**Neurospora crassa clf-1 Pre-mRNA-splicing factor clf-1**

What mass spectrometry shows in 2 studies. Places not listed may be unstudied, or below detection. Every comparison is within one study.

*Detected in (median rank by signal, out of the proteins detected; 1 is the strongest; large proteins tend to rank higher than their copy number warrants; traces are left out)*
conidia [no. 750 of 3600 (1 study)]
mycelium [no. 1200 of 3600 (1 study)]
cultured cells [no. 2400 of 3600 (1 study)]